# PPA1 – Inorganic diphosphatase in Gallus gallus [F1NT28]

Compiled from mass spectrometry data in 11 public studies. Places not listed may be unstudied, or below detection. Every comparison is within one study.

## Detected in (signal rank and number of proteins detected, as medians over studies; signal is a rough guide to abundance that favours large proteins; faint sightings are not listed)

• DT40 cells [#260 of 5100 (2 studies, 180 to 330)]
• brain [#320 of 6300 (1 study)]
• midbrain [#320 of 5800 (1 study)]
• skeletal muscle [#220 of 1000 (1 study)]
• liver [#430 of 3300 (2 studies, 260 to 590)]
• bursa of Fabricius (Gallus gallus with Reticuloendotheliosis virus) [#580 of 5600 (1 study)]
• chondrogenic micromass culture [#710 of 5900 (1 study)]
• embryonic fibroblasts [#850 of 2300 (1 study)]
• breast muscle [#640 of 1300 (1 study)]

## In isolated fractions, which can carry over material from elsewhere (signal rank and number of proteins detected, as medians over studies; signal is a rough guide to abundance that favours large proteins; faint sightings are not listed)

• DT40 cells, chromatin [#670 of 4200 (1 study)]

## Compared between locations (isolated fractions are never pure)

• migrasomes (collagen) vs cell body — Gallus gallus embryo cells — 1.4× lower (n=3)
• migrasomes (trypsin) vs cell body — Gallus gallus embryo cells — 1.4× lower (n=2)